**FA 9:0**

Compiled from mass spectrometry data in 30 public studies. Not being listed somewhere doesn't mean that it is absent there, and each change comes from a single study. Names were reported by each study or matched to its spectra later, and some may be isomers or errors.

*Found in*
- blood plasma (Homo sapiens) | 6 studies
- blood serum (Homo sapiens) | 3 studies
- feces (Homo sapiens) | 3 studies
- liver (Mus musculus) | 2 studies
- blood serum (Mus musculus) | 2 studies
- basal ganglia (Mus musculus) | 2 studies
- cerebellum (Mus musculus) | 2 studies
- cerebral cortex (Mus musculus) | 2 studies
- hippocampus (Mus musculus) | 2 studies
- hypothalamus (Mus musculus) | 2 studies
- medulla (Mus musculus) | 2 studies
- midbrain (Mus musculus) | 2 studies
- olfactory bulb (Mus musculus) | 2 studies
- pons (Mus musculus) | 2 studies
- thalamus (Mus musculus) | 2 studies
- left ventricle (Homo sapiens) | 1 study
- cerebrospinal fluid (Homo sapiens) | 1 study
- esophageal mucosa (Homo sapiens) | 1 study
- MDA-MB-231 cells (Homo sapiens) | 1 study
- PC-3 cells (Homo sapiens) | 1 study
- intestine (Mus musculus) | 1 study
- blood plasma (Mus musculus) | 1 study
- feces (Mus musculus) | 1 study
- skeletal muscle (Mus musculus) | 1 study
- lung airways (Mus musculus) | 1 study
- lung (Mus musculus) | 1 study
- skeletal muscle (tibialis anterior) (Mus musculus) | 1 study
- skeletal muscle (upper arm) (Mus musculus) | 1 study
- colon (Mus musculus) | 1 study
- spleen (Myotis lucifugus) | 1 study
- spleen (Myotis lucifugus with Pseudogymnoascus destructans) | 1 study
- leaf (Panicum maximum) | 1 study
- blood plasma (Rattus norvegicus) | 1 study
- cultured cells (Salmonella enterica) | 1 study
- cultured cells (Staphylococcus aureus) | 1 study
- liver (Sus scrofa) | 1 study
- cultured cells (Toxoplasma gondii) | 1 study

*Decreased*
- intestine of adult mice; allogeneic vs syngeneic bone marrow transplant: 2.8-fold (n=4)
- intestine of adult mice; allogeneic bone marrow transplant vs naive: 2.1-fold (n=4)